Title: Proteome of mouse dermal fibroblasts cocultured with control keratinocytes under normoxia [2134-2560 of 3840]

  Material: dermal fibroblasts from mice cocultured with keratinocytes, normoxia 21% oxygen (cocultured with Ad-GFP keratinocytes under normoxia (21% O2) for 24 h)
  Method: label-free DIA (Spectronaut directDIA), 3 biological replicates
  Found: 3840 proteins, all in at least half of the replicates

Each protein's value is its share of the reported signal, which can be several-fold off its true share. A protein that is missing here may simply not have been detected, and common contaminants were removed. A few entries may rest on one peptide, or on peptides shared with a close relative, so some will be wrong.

gene name	protein id	protein	amount (ppm)
Nek7	Q9ES74	Serine/threonine-protein kinase Nek7	45
Colec12	Q8K4Q8	Collectin-12	45
Atg3	Q9CPX6	Ubiquitin-like-conjugating enzyme ATG3	45
Rps6kb1	Q8BSK8	Ribosomal protein S6 kinase beta-1	45
Oga	Q9EQQ9	Protein O-GlcNAcase	45
Clta	O08585	Clathrin light chain A	45
Slc31a1	Q8K211	High affinity copper uptake protein 1	45
Rabl6	Q5U3K5	Rab-like protein 6	45
Nampt	Q99KQ4	Nicotinamide phosphoribosyltransferase	45
Vamp5	Q9Z2P8	Vesicle-associated membrane protein 5	45
Zpr1	Q62384	Zinc finger protein ZPR1	45
Dnajc1	Q61712	DnaJ homolog subfamily C member 1	45
Creld2	Q9CYA0	Protein disulfide isomerase Creld2	45
Preb	Q9WUQ2	Guanine nucleotide-exchange factor SEC12	45
Actr10	Q9QZB7	Actin-related protein 10	44
Larp1	Q6ZQ58	La-related protein 1	44
Jagn1	Q5XKN4	Protein jagunal homolog 1	44
Eci2	Q9WUR2	Enoyl-CoA delta isomerase 2	44
Iars2	Q8BIJ6	Isoleucine--tRNA ligase, mitochondrial	44
Opa1	P58281	Dynamin-like GTPase OPA1, mitochondrial	44
Prkca	P20444	Protein kinase C alpha type	44
Swap70	Q6A028	Switch-associated protein 70	44
Coa6	Q8BGD8	Cytochrome c oxidase assembly factor 6 homolog	44
Hspa13	Q8BM72	Heat shock 70 kDa protein 13	44
Igf2bp2	Q5SF07	Insulin-like growth factor 2 mRNA-binding protein 2	44
Nit2	Q9JHW2	Omega-amidase NIT2	44
Psmf1	Q8BHL8	Proteasome inhibitor PI31 subunit	44
Snrnp40	Q6PE01	U5 small nuclear ribonucleoprotein 40 kDa protein	44
Ciapin1	Q8WTY4	Anamorsin	44
Tiprl	Q8BH58	TIP41-like protein	44
Pwp1	Q99LL5	Periodic tryptophan protein 1 homolog	44
Bicd2	Q921C5	Protein bicaudal D homolog 2	44
Poglut1	Q8BYB9	Protein O-glucosyltransferase 1	44
Use1	Q9CQ56	Vesicle transport protein USE1	44
Mtrex	Q9CZU3	Exosome RNA helicase MTR4	44
Ate1	Q9Z2A5	Arginyl-tRNA--protein transferase 1	44
Glmp	Q9JHJ3	Glycosylated lysosomal membrane protein	44
Tmem11	Q8BK08	Transmembrane protein 11, mitochondrial	44
Ubqln1	Q8R317	Ubiquilin-1	44
Pgam5	Q8BX10	Serine/threonine-protein phosphatase PGAM5, mitochondrial	43
Ndufs5	Q99LY9	NADH dehydrogenase [ubiquinone] iron-sulfur protein 5	43
Rwdd4	Q9CPR1	RWD domain-containing protein 4	43
Pmpcb	Q9CXT8	Mitochondrial-processing peptidase subunit beta	43
Renbp	P82343	N-acylglucosamine 2-epimerase	43
Gpc6	Q9R087	Glypican-6	43
Golga3	P55937	Golgin subfamily A member 3	43
Fech	P22315	Ferrochelatase, mitochondrial	43
Gatad2b	Q8VHR5	Transcriptional repressor p66-beta	43
Mrpl4	Q9DCU6	Large ribosomal subunit protein uL4m	43
Nup155	Q99P88	Nuclear pore complex protein Nup155	43
Ssbp1	Q9CYR0	Single-stranded DNA-binding protein, mitochondrial	43
Tcof1	O08784	Treacle protein	43
Osbp	Q3B7Z2	Oxysterol-binding protein 1	43
Rab4b	Q91ZR1	Ras-related protein Rab-4B	43
Isoc1	Q91V64	Isochorismatase domain-containing protein 1	43
Pdk3	Q922H2	[Pyruvate dehydrogenase (acetyl-transferring)] kinase isozyme 3, mitochondrial	43
Mvd	Q99JF5	Diphosphomevalonate decarboxylase	43
Ppp2r5c	Q60996	Serine/threonine-protein phosphatase 2A 56 kDa regulatory subunit gamma isoform	43
Drap1	Q9D6N5	Dr1-associated corepressor	43
Kras	P32883	GTPase KRas	43
Aco1	P28271	Cytoplasmic aconitate hydratase	43
Brd3/Brdt/Brd4	Q8K2F0	Bromodomain-containing protein 3	42
Tjp1	P39447	Tight junction protein 1	42
Npm3	Q9CPP0	Nucleoplasmin-3	42
Smyd5	Q3TYX3	Protein-lysine N-trimethyltransferase SMYD5	42
Agfg1	Q8K2K6	Arf-GAP domain and FG repeat-containing protein 1	42
Parp3	Q3ULW8	Protein mono-ADP-ribosyltransferase PARP3	42
Csnk2a2	O54833	Casein kinase II subunit alpha'	42
Slk	O54988	STE20-like serine/threonine-protein kinase	42
Mrps34	Q9JIK9	Small ribosomal subunit protein mS34	42
Uchl5	Q9WUP7	Ubiquitin carboxyl-terminal hydrolase isozyme L5	42
Rela	Q04207	Transcription factor p65	42
Nfkb1	P25799	Nuclear factor NF-kappa-B p105 subunit	42
Ada	P03958	Adenosine deaminase	42
Bud31	Q6PGH1	Protein BUD31 homolog	42
Stx5	Q8K1E0	Syntaxin-5	42
Usp47	Q8BY87	Ubiquitin carboxyl-terminal hydrolase 47	42
Srsf9	Q9D0B0	Serine/arginine-rich splicing factor 9	42
Thumpd1	Q99J36	THUMP domain-containing protein 1	42
Svil	Q8K4L3	Supervillin	42
Filip1l	Q6P6L0	Filamin A-interacting protein 1-like	42
Papss2	O88428	Bifunctional 3'-phosphoadenosine 5'-phosphosulfate synthase 2	42
Trim25	Q61510	E3 ubiquitin/ISG15 ligase TRIM25	42
Mdp1	Q9D967	Magnesium-dependent phosphatase 1	42
Akr7a2	Q8CG76	Aflatoxin B1 aldehyde reductase member 2	42
Col8a1	Q00780	Collagen alpha-1(VIII) chain	42
Srpx	Q9R0M3	Sushi-repeat-containing protein SRPX	42
Slc27a4	Q91VE0	Long-chain fatty acid transport protein 4	42
Hsd17b7	O88736	3-keto-steroid reductase/17-beta-hydroxysteroid dehydrogenase 7	41
Jup	Q02257	Junction plakoglobin	41
Casp8	O89110	Caspase-8	41
Wnk1	P83741	Serine/threonine-protein kinase WNK1	41
Celf2	Q9Z0H4	CUGBP Elav-like family member 2	41
Golph3	Q9CRA5	Golgi phosphoprotein 3	41
Apoo	Q9DCZ4	MICOS complex subunit Mic26	41
Abcc1	O35379	Multidrug resistance-associated protein 1	41
Endod1	Q8C522	Endonuclease domain-containing 1 protein	41
Gopc	Q8BH60	Golgi-associated PDZ and coiled-coil motif-containing protein	41
Scarb1	Q61009	Scavenger receptor class B member 1	41
Ctnnbl1	Q9CWL8	Beta-catenin-like protein 1	41
Acaca	Q5SWU9	Acetyl-CoA carboxylase 1	41
Gstt1	Q64471	Glutathione S-transferase theta-1	41
Rnf214	Q8BFU3	RING finger protein 214	41
Dusp3	Q9D7X3	Dual specificity protein phosphatase 3	41
Lsm3	P62311	U6 snRNA-associated Sm-like protein LSm3	41
Impact	O55091	Protein IMPACT	40
Prrc2a	Q7TSC1	Protein PRRC2A	40
Wdr77	Q99J09	Methylosome protein WDR77	40
Commd6	Q3V4B5	COMM domain-containing protein 6	40
Cbx5	Q61686	Chromobox protein homolog 5	40
Sqle	P52019	Squalene monooxygenase	40
Lsm7	Q9CQQ8	U6 snRNA-associated Sm-like protein LSm7	40
Dctn5	Q9QZB9	Dynactin subunit 5	40
Erc1	Q99MI1	ELKS/Rab6-interacting/CAST family member 1	40
Gtpbp4	Q99ME9	GTP-binding protein 4	40
Mta1	Q8K4B0	Metastasis-associated protein MTA1	40
Map2k4	P47809	Dual specificity mitogen-activated protein kinase kinase 4	40
Adamts1	P97857	A disintegrin and metalloproteinase with thrombospondin motifs 1	40
Snx17	Q8BVL3	Sorting nexin-17	40
Lamc2	Q61092	Laminin subunit gamma-2	40
FRRS1	Q8K385	Ferric-chelate reductase 1	40
Polr2c	P97760	DNA-directed RNA polymerase II subunit RPB3	40
Arhgef7	Q9ES28	Rho guanine nucleotide exchange factor 7	40
Mtco1	P00397	Cytochrome c oxidase subunit 1	40
Lclat1	Q3UN02	Lysocardiolipin acyltransferase 1	40
Hyi	Q8R1F5	Putative hydroxypyruvate isomerase	40
Faf1	P54731	FAS-associated factor 1	40
Nip7	Q9CXK8	60S ribosome subunit biogenesis protein NIP7 homolog	40
Rnf25	Q9QZR0	E3 ubiquitin-protein ligase RNF25	39
Pc	Q05920	Pyruvate carboxylase, mitochondrial	39
Dbt	P53395	Lipoamide acyltransferase component of branched-chain alpha-keto acid dehydrogenase complex, mitochondrial	39
Mlkl	Q9D2Y4	Mixed lineage kinase domain-like protein	39
Zfp36l2/Zfp36l1	P23949	mRNA decay activator protein ZFP36L2	39
Slc6a6	O35316	Sodium- and chloride-dependent taurine transporter	39
Qdpr	Q8BVI4	Dihydropteridine reductase	39
Cebpb	P28033	CCAAT/enhancer-binding protein beta	39
Mfsd10	Q9D2V8	Major facilitator superfamily domain-containing protein 10	39
Znf622	Q91VY9	Cytoplasmic 60S subunit biogenesis factor ZNF622	39
Prpf31	Q8CCF0	U4/U6 small nuclear ribonucleoprotein Prp31	39
Dynll1	P63168	Dynein light chain 1, cytoplasmic	39
Coq9	Q8K1Z0	Ubiquinone biosynthesis protein COQ9, mitochondrial	39
Mcm2	P97310	DNA replication licensing factor MCM2	39
Cnot3	Q8K0V4	CCR4-NOT transcription complex subunit 3	39
Mcu	Q3UMR5	Calcium uniporter protein, mitochondrial	39
Cnrip1	Q5M8N0	CB1 cannabinoid receptor-interacting protein 1	39
Tmbim6	Q9D2C7	Bax inhibitor 1	39
Scamp2	Q9ERN0	Secretory carrier-associated membrane protein 2	39
Tcaf2	Q921K8	TRPM8 channel-associated factor 2	39
Slc33a1	Q99J27	Acetyl-coenzyme A transporter 1	39
Tgm2	P21981	Protein-glutamine gamma-glutamyltransferase 2	39
Pmvk	Q9D1G2	Phosphomevalonate kinase	39
Irgq	Q8VIM9	Immunity-related GTPase family Q protein	39
Ube4b	Q9ES00	Ubiquitin conjugation factor E4 B	39
Ddx18	Q8K363	ATP-dependent RNA helicase DDX18	38
Arhgap17	Q3UIA2	Rho GTPase-activating protein 17	38
Stat6	P52633	Signal transducer and transcription activator 6	38
Fbxw10	Q5SUS0	F-box/WD repeat-containing protein 10	38
Tubg1	P83887	Tubulin gamma-1 chain	38
Tbc1d8b	A3KGB4	TBC1 domain family member 8B	38
Washc4	Q3UMB9	WASH complex subunit 4	38
Pigs	Q6PD26	GPI-anchor transamidase component PIGS	38
Gga3	Q8BMI3	ADP-ribosylation factor-binding protein GGA3	38
Prkab2	Q6PAM0	5'-AMP-activated protein kinase subunit beta-2	38
Apip	Q9WVQ5	Methylthioribulose-1-phosphate dehydratase	38
Manbal	Q9D8X0	Protein MANBAL	38
Csnk1a1	Q8BK63	Casein kinase I isoform alpha	38
Uchl3	Q9JKB1	Ubiquitin carboxyl-terminal hydrolase isozyme L3	38
Srp19	Q9D7A6	Signal recognition particle 19 kDa protein	38
Trappc4	Q9ES56	Trafficking protein particle complex subunit 4	38
Smarcd2	Q99JR8	SWI/SNF-related matrix-associated actin-dependent regulator of chromatin subfamily D member 2	38
Scd2/Scd1/Scd3	P13011	Stearoyl-CoA desaturase 2	38
Dhx30	Q99PU8	ATP-dependent RNA helicase DHX30	38
Hint2	Q9D0S9	Adenosine 5'-monophosphoramidase HINT2	37
Igf2r	Q07113	Cation-independent mannose-6-phosphate receptor	37
Angptl2	Q9R045	Angiopoietin-related protein 2	37
Zranb2	Q9R020	Zinc finger Ran-binding domain-containing protein 2	37
Plrg1	Q922V4	Pleiotropic regulator 1	37
Srsf10	Q9R0U0	Serine/arginine-rich splicing factor 10	37
Nectin2	P32507	Nectin-2	37
Mtx2	O88441	Metaxin-2	37
Nup62	Q63850	Nuclear pore glycoprotein p62	37
Synpo2	Q91YE8	Synaptopodin-2	37
Bag1	Q60739	BAG family molecular chaperone regulator 1	37
Naxd	Q9CZ42	ATP-dependent (S)-NAD(P)H-hydrate dehydratase	37
Tnpo2	Q99LG2	Transportin-2	37
Suclg2	Q9Z2I8	Succinate--CoA ligase [GDP-forming] subunit beta, mitochondrial	37
Gnl1	P36916	Guanine nucleotide-binding protein-like 1	37
Fnta	Q61239	Protein farnesyltransferase/geranylgeranyltransferase type-1 subunit alpha	37
RtcA	Q9D7H3	RNA 3'-terminal phosphate cyclase	37
Thoc5	Q8BKT7	THO complex subunit 5 homolog	37
Armc1	Q9D7A8	Armadillo repeat-containing protein 1	37
Scara5	Q8K299	Scavenger receptor class A member 5	37
Akr1e2	Q9DCT1	1,5-anhydro-D-fructose reductase	37
Rpf2	Q9JJ80	Ribosome production factor 2 homolog	37
Trmt112	Q9DCG9	Multifunctional methyltransferase subunit TRM112-like protein	37
Slc16a1	P53986	Monocarboxylate transporter 1	37
Ociad1	Q9CRD0	OCIA domain-containing protein 1	36
Pip4k2b	Q80XI4	Phosphatidylinositol 5-phosphate 4-kinase type-2 beta	36
Twf2	Q9Z0P5	Twinfilin-2	36
Cul2	Q9D4H8	Cullin-2	36
Cpsf7	Q8BTV2	Cleavage and polyadenylation specificity factor subunit 7	36
Bnip2/Atcay	O54940	BCL2/adenovirus E1B 19 kDa protein-interacting protein 2	36
Hmgn1	P18608	Non-histone chromosomal protein HMG-14	36
Bak1	O08734	Bcl-2 homologous antagonist/killer	36
Poglut3	G5E897	Protein O-glucosyltransferase 3	36
Adamts2	Q8C9W3	A disintegrin and metalloproteinase with thrombospondin motifs 2	36
Tm9sf1	Q9DBU0	Transmembrane 9 superfamily member 1	36
Cfdp1	O88271	Craniofacial development protein 1	36
Eef1e1	Q9D1M4	Eukaryotic translation elongation factor 1 epsilon-1	36
Map4k5	Q8BPM2	Mitogen-activated protein kinase kinase kinase kinase 5	36
Loxl1	P97873	Lysyl oxidase homolog 1	36
Riok3	Q9DBU3	Serine/threonine-protein kinase RIO3	36
Pip4k2c	Q91XU3	Phosphatidylinositol 5-phosphate 4-kinase type-2 gamma	36
Elp1	Q7TT37	Elongator complex protein 1	36
Rwdd1	Q9CQK7	RWD domain-containing protein 1	36
Dab2	P98078	Disabled homolog 2	36
Setd3	Q91WC0	Actin-histidine N-methyltransferase	36
Gla	P51569	Alpha-galactosidase A	36
Isyna1	Q9JHU9	Inositol-3-phosphate synthase 1	36
Yipf3	Q3UDR8	Protein YIPF3	36
Trim47	Q8C0E3	E3 ubiquitin-protein ligase TRIM47	35
Dnajb12	Q9QYI4	DnaJ homolog subfamily B member 12	35
Nup50	Q9JIH2	Nuclear pore complex protein Nup50	35
Steap4	Q923B6	Metalloreductase STEAP4	35
Slc2a1	P17809	Solute carrier family 2, facilitated glucose transporter member 1	35
Huwe1	Q7TMY8	E3 ubiquitin-protein ligase HUWE1	35
Aldh4a1	Q8CHT0	Delta-1-pyrroline-5-carboxylate dehydrogenase, mitochondrial	35
Lyn	P25911	Tyrosine-protein kinase Lyn	35
Mrpl38	Q8K2M0	Large ribosomal subunit protein mL38	35
Cd82	P40237	CD82 antigen	35
Afap1	Q80YS6	Actin filament-associated protein 1	35
Ncoa5	Q91W39	Nuclear receptor coactivator 5	35
Wdr12	Q9JJA4	Ribosome biogenesis protein WDR12	35
Dock7	Q8R1A4	Dedicator of cytokinesis protein 7	35
Dpm3	Q9D1Q4	Dolichol-phosphate mannosyltransferase subunit 3	35
Plcb3	P51432	1-phosphatidylinositol 4,5-bisphosphate phosphodiesterase beta-3	35
Crnkl1	P63154	Crooked neck-like protein 1	35
Ppp2r1b	Q7TNP2	Serine/threonine-protein phosphatase 2A 65 kDa regulatory subunit A beta isoform	35
Dennd10	Q9D8N2	DENN domain-containing protein 10	35
Nup133	Q8R0G9	Nuclear pore complex protein Nup133	35
Efemp2	Q9WVJ9	EGF-containing fibulin-like extracellular matrix protein 2	35
Dctn3	Q9Z0Y1	Dynactin subunit 3	35
Nudt2	P56380	Bis(5'-nucleosyl)-tetraphosphatase [asymmetrical]	35
Selenot	P62342	Thioredoxin reductase-like selenoprotein T	35
Cdc42ep4	Q9JM96	Cdc42 effector protein 4	35
Alg2	Q9DBE8	Alpha-1,3/1,6-mannosyltransferase ALG2	35
Stard5	Q9EPQ7	StAR-related lipid transfer protein 5	35
Hacd2	Q9D3B1	Very-long-chain (3R)-3-hydroxyacyl-CoA dehydratase 2	35
Crot	Q9DC50	Peroxisomal carnitine O-octanoyltransferase	35
Commd2	Q8BXC6	COMM domain-containing protein 2	35
Trip12	G5E870	E3 ubiquitin-protein ligase TRIP12	35
Usp7	Q6A4J8	Ubiquitin carboxyl-terminal hydrolase 7	35
Pus7	Q91VU7	Pseudouridylate synthase 7 homolog	35
Rbbp9	O88851	Serine hydrolase RBBP9	35
Sash1	P59808	SAM and SH3 domain-containing protein 1	34
Ubr4	A2AN08	E3 ubiquitin-protein ligase UBR4	34
Srpk1	O70551	SRSF protein kinase 1	34
Map1b	P14873	Microtubule-associated protein 1B	34
Enoph1	Q8BGB7	Enolase-phosphatase E1	34
Eppk1	Q8R0W0	Epiplakin	34
Osgep	Q8BWU5	tRNA N6-adenosine threonylcarbamoyltransferase	34
Pum1	Q80U78	Pumilio homolog 1	34
Cstf1	Q99LC2	Cleavage stimulation factor subunit 1	34
Lmf1	Q3U3R4	Lipase maturation factor 1	34
Washc5	Q8C2E7	WASH complex subunit 5	34
Mapre2	Q8R001	Microtubule-associated protein RP/EB family member 2	34
Camk1	Q91YS8	Calcium/calmodulin-dependent protein kinase type 1	34
Fmr1	P35922	Fragile X messenger ribonucleoprotein 1	34
Akt1	P31750	RAC-alpha serine/threonine-protein kinase	34
Tmx2	Q9D710	Thioredoxin-related transmembrane protein 2	34
Eif2b4	Q61749	Translation initiation factor eIF2B subunit delta	34
Snw1	Q9CSN1	SNW domain-containing protein 1	34
Pdcd11	Q6NS46	Protein RRP5 homolog	34
Nipsnap2	O55126	Protein NipSnap homolog 2	34
Phax	Q9JJT9	Phosphorylated adapter RNA export protein	34
Bckdha	P50136	2-oxoisovalerate dehydrogenase subunit alpha, mitochondrial	34
Ilvbl	Q8BU33	2-hydroxyacyl-CoA lyase 2	34
Exosc1	Q9DAA6	Exosome complex component CSL4	34
Hs2st1	Q8R3H7	Heparan sulfate 2-O-sulfotransferase 1	34
Txlna	Q6PAM1	Alpha-taxilin	34
Casp6	O08738	Caspase-6	34
Nid1	P10493	Nidogen-1	34
Pes1	Q9EQ61	Pescadillo homolog	34
Smtn	Q921U8	Smoothelin	34
Stx4	P70452	Syntaxin-4	34
Dnajc11	Q5U458	DnaJ homolog subfamily C member 11	34
Napg	Q9CWZ7	Gamma-soluble NSF attachment protein	34
Stard3nl	Q9DCI3	STARD3 N-terminal-like protein	34
Macf1	Q9QXZ0	Microtubule-actin cross-linking factor 1, isoforms 1/2/3/4	33
Smarcb1	Q9Z0H3	SWI/SNF-related matrix-associated actin-dependent regulator of chromatin subfamily B member 1	33
Prkra	Q9WTX2	Interferon-inducible double-stranded RNA-dependent protein kinase activator A	33
Aaas	P58742	Aladin	33
Kctd5	Q8VC57	BTB/POZ domain-containing protein KCTD5	33
Tfam	P40630	Transcription factor A, mitochondrial	33
Acsl3	Q9CZW4	Fatty acid CoA ligase Acsl3	33
Ncbp1	Q3UYV9	Nuclear cap-binding protein subunit 1	33
Atad3a	Q925I1	ATPase family AAA domain-containing protein 3A	33
Pofut1	Q91ZW2	GDP-fucose protein O-fucosyltransferase 1	33
Vcan	Q62059	Versican core protein	33
Exoc4	O35382	Exocyst complex component 4	33
Hmgb3	O54879	High mobility group protein B3	33
Prmt5	Q8CIG8	Protein arginine N-methyltransferase 5	33
Babam2	Q8K3W0	BRISC and BRCA1-A complex member 2	33
Marchf5	Q3KNM2	E3 ubiquitin-protein ligase MARCHF5	33
Fen1	P39749	Flap endonuclease 1	33
Mecr	Q9DCS3	Enoyl-[acyl-carrier-protein] reductase, mitochondrial	33
Lemd3	Q9WU40	Inner nuclear membrane protein Man1	33
Chp1	P61022	Calcineurin B homologous protein 1	33
Stim1	P70302	Stromal interaction molecule 1	33
Strip1/Strip2	Q8C079	Striatin-interacting protein 1	33
Acot13	Q9CQR4	Acyl-coenzyme A thioesterase 13	33
Tfpi	O54819	Tissue factor pathway inhibitor	33
Tex10	Q3URQ0	Testis-expressed protein 10	33
Yme1l1	O88967	ATP-dependent zinc metalloprotease YME1L1	33
Plekho2	Q8K124	Pleckstrin homology domain-containing family O member 2	33
Trip10	Q8CJ53	Cdc42-interacting protein 4	33
Nudt4	Q8R2U6	Diphosphoinositol polyphosphate phosphohydrolase 2	33
Timm44	O35857	Mitochondrial import inner membrane translocase subunit TIM44	33
Clns1a	Q61189	Methylosome subunit pICln	33
Scamp1	Q8K021	Secretory carrier-associated membrane protein 1	33
Tradd	Q3U0V2	Tumor necrosis factor receptor type 1-associated DEATH domain protein	33
Nek9	Q8K1R7	Serine/threonine-protein kinase Nek9	33
Retreg3	Q9CQV4	Reticulophagy regulator 3	33
Itsn1	Q9Z0R4	Intersectin-1	33
Mmgt1	Q8K273	ER membrane protein complex subunit 5	33
Nfia	Q02780	Nuclear factor 1 A-type	33
Uap1	Q91YN5	UDP-N-acetylhexosamine pyrophosphorylase	32
Dglucy	Q8BH86	D-glutamate cyclase, mitochondrial	32
Glrx5	Q80Y14	Glutaredoxin-related protein 5, mitochondrial	32
Abhd12	Q99LR1	Lysophosphatidylserine lipase ABHD12	32
Abhd14b	Q8VCR7	Putative protein-lysine deacylase ABHD14B	32
Ccdc22	Q9JIG7	Coiled-coil domain-containing protein 22	32
Slc35a2	Q9R0M8	UDP-galactose translocator	32
Il6st	Q00560	Interleukin-6 receptor subunit beta	32
Sumf1	Q8R0F3	Formylglycine-generating enzyme	32
Vps26c	O35075	Vacuolar protein sorting-associated protein 26C	32
Bles03	Q8VD62	UPF0696 protein C11orf68 homolog	32
Rnf114	Q9ET26	E3 ubiquitin-protein ligase RNF114	32
Mgat1	P27808	Alpha-1,3-mannosyl-glycoprotein 2-beta-N-acetylglucosaminyltransferase	32
Gpr180	Q8BPS4	Integral membrane protein GPR180	32
Cd2ap	Q9JLQ0	CD2-associated protein	32
Ubxn4	Q8VCH8	UBX domain-containing protein 4	32
Tmem63a	Q91YT8	Mechanosensitive cation channel TMEM63A	32
Eml1	Q05BC3	Echinoderm microtubule-associated protein-like 1	32
Epm2aip1	Q8VEH5	EPM2A-interacting protein 1	32
Nhlrc2	Q8BZW8	NHL repeat-containing protein 2	32
Iscu	Q9D7P6	Iron-sulfur cluster assembly enzyme ISCU	32
Tbxa2r	P30987	Thromboxane A2 receptor	32
Gtpbp1	O08582	GTP-binding protein 1	32
Kif1a	P33173	Kinesin-like protein KIF1A	32
Gphn	Q8BUV3	Gephyrin	32
Prpf6	Q91YR7	Pre-mRNA-processing factor 6	32
Thoc2	B1AZI6	THO complex subunit 2	32
Eps15l1	Q60902	Epidermal growth factor receptor substrate 15-like 1	32
Nup160	Q9Z0W3	Nuclear pore complex protein Nup160	32
Ndc1	Q8VCB1	Nucleoporin NDC1	32
Tom1l2	Q5SRX1	TOM1-like protein 2	31
Rida	P52760	2-iminobutanoate/2-iminopropanoate deaminase	31
Echdc2	Q3TLP5	Enoyl-CoA hydratase domain-containing protein 2, mitochondrial	31
Ppt2	O35448	Lysosomal thioesterase PPT2	31
Prkag1	O54950	5'-AMP-activated protein kinase subunit gamma-1	31
Ube2r2	Q6ZWZ2	Ubiquitin-conjugating enzyme E2 R2	31
Pi4ka	E9Q3L2	Phosphatidylinositol 4-kinase alpha	31
Nfu1	Q9QZ23	NFU1 iron-sulfur cluster scaffold homolog, mitochondrial	31
Eif2ak2	Q03963	Interferon-induced, double-stranded RNA-activated protein kinase	31
Wdr6	Q99ME2	tRNA (34-2'-O)-methyltransferase regulator WDR6	31
Serpinb5	P70124	Serpin B5	31
Sgpp1	Q9JI99	Sphingosine-1-phosphate phosphatase 1	31
Brox	Q8K2Q7	BRO1 domain-containing protein BROX	31
Prps2	Q9CS42	Ribose-phosphate pyrophosphokinase 2	31
Tmx4	Q8C0L0	Thioredoxin-related transmembrane protein 4	31
Lamb3	Q61087	Laminin subunit beta-3	31
Gda	Q9R111	Guanine deaminase	31
Cenpv	Q9CXS4	Centromere protein V	31
Gmds	Q8K0C9	GDP-mannose 4,6 dehydratase	31
Ampd3	O08739	AMP deaminase 3	31
Fip1l1	Q9D824	Pre-mRNA 3'-end-processing factor FIP1	31
Pcbp4	P57724	Poly(rC)-binding protein 4	31
Atg4b	Q8BGE6	Cysteine protease ATG4B	31
Cstf3	Q99LI7	Cleavage stimulation factor subunit 3	31
Ifi30	Q9ESY9	Gamma-interferon-inducible lysosomal thiol reductase	31
Tra2a	Q6PFR5	Transformer-2 protein homolog alpha	31
Fundc2	Q9D6K8	FUN14 domain-containing protein 2	31
Atg7	Q9D906	Ubiquitin-like modifier-activating enzyme ATG7	31
Rbm15	Q0VBL3	RNA-binding protein 15	31
Tor1aip2	Q8BYU6	Torsin-1A-interacting protein 2	31
Pspc1	Q8R326	Paraspeckle component 1	31
Cxcl12	P40224	Stromal cell-derived factor 1	31
Gbp1	Q01514	Guanylate-binding protein 1	31
Nif3l1	Q9EQ80	NIF3-like protein 1	31
Stx8	O88983	Syntaxin-8	31
Rnf213	E9Q555	E3 ubiquitin-protein ligase RNF213	31
Opa3	Q505D7	Optic atrophy 3 protein homolog	31
Aldh5a1	Q8BWF0	Succinate-semialdehyde dehydrogenase, mitochondrial	31
Mon2	Q80TL7	Protein MON2 homolog	31
Jag1	Q9QXX0	Protein jagged-1	31
Sptlc1	O35704	Serine palmitoyltransferase 1	31
Seh1l	Q8R2U0	Nucleoporin SEH1	30
Cyp4a12a	Q91WL5	Cytochrome P450 4A12A	30
Cdkn2aip	Q8BI72	CDKN2A-interacting protein	30
Nubp2	Q9R061	Cytosolic Fe-S cluster assembly factor NUBP2	30
Nudcd3	Q8R1N4	NudC domain-containing protein 3	30
Nmral1	Q8K2T1	NmrA-like family domain-containing protein 1	30
Peak1	Q69Z38	Inactive tyrosine-protein kinase PEAK1	30
Stau1	Q9Z108	Double-stranded RNA-binding protein Staufen homolog 1	30
Csnk1d	Q9DC28	Casein kinase I isoform delta	30
Bet1l	O35153	BET1-like protein	30
Rbm17	Q8JZX4	Splicing factor 45	30
Lipa	Q9Z0M5	Lysosomal acid lipase/cholesteryl ester hydrolase	30
Ndufs4	Q9CXZ1	NADH dehydrogenase [ubiquinone] iron-sulfur protein 4, mitochondrial	30
Nup107	Q8BH74	Nuclear pore complex protein Nup107	30
Arpc1a	Q9R0Q6	Actin-related protein 2/3 complex subunit 1A	30
Frmd8	Q3UFK8	FERM domain-containing protein 8	30
Nqo2	Q9JI75	Ribosyldihydronicotinamide dehydrogenase [quinone]	30
Mpi	Q924M7	Mannose-6-phosphate isomerase	30
Nadk	P58058	NAD kinase	30
Ppp4r2	Q0VGB7	Serine/threonine-protein phosphatase 4 regulatory subunit 2	30
Dnajc7	Q9QYI3	DnaJ homolog subfamily C member 7	30
Axl	Q00993	Tyrosine-protein kinase receptor UFO	30
Far1	Q922J9	Fatty acyl-CoA reductase 1	30
Lemd2	Q6DVA0	LEM domain-containing protein 2	30
Slc7a1	Q09143	High affinity cationic amino acid transporter 1	30
Smc2	Q8CG48	Structural maintenance of chromosomes protein 2	30
Rbfox2	Q8BP71	RNA binding protein fox-1 homolog 2	30
Poldip3	Q8BG81	Polymerase delta-interacting protein 3	30
Vps36	Q91XD6	Vacuolar protein-sorting-associated protein 36	30
Nup88	Q8CEC0	Nuclear pore complex protein Nup88	30